Title: Gallus gallus TOPBP1 (DNA topoisomerase II binding protein 1) [A0A1D5P3M9]

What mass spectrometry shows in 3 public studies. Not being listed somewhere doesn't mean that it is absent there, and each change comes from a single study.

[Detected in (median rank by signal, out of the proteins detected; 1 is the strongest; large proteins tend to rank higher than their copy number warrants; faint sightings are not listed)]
  bursa of Fabricius (Gallus gallus with Reticuloendotheliosis virus) [rank 1400 of 5600 (1 study)]
  DT40 cells [rank 1700 of 5100 (2 studies, 1500 to 2000)]

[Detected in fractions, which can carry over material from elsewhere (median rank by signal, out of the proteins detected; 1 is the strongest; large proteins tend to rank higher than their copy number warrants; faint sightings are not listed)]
  DT40 cells, chromatin [rank 900 of 4200 (1 study)]